# Proteome of human HEK293 cells transiently overexpressing Tip60 (KAT5) compared with untransfected cells

Tip60 (KAT5) is a lysine acetyltransferase of the MYST family. It also catalyses lysine 2-hydroxyisobutyrylation, a histone and non-histone acylation linked to transcription and metabolism. HEK293 cells were transiently transfected with a Flag-tagged Tip60 plasmid and compared with untransfected cells by SILAC, with the two populations labelled with light and heavy lysine and their lysates mixed.

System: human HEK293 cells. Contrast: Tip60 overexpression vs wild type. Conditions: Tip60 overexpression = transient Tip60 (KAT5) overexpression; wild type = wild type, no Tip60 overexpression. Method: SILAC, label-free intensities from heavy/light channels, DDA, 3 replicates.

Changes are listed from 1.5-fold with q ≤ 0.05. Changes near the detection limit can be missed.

Of 1150 proteins tested, 5 were higher and none lower in “Tip60 overexpression” than in “wild type”.

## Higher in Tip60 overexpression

| gene name | protein | fold | consistent replicates |
| --- | --- | --- | --- |
| RXRB | Retinoic acid receptor RXR-beta | 3x | 3/3 |
| GNPDA1 | Glucosamine-6-phosphate deaminase 1 | 1.9x | 3/3 |
| SLC3A2 | Amino acid transporter heavy chain SLC3A2 | 1.7x | 3/3 |
| SUPT16H | FACT complex subunit SPT16 | 1.6x | 3/3 |
| FLNC | Filamin-C | 1.6x | 3/3 |

Few proteins shift. KAT5 itself rises by roughly threefold, though not significantly, which is consistent with the overexpression. The proteins that rise include the nuclear receptor RXR-beta, the FACT chromatin-remodelling subunit SPT16 and the amino acid transporter heavy chain SLC3A2, and histones as a group tend slightly upward. The comparison uses a single labelling orientation without a label swap, so individual changes should be read cautiously.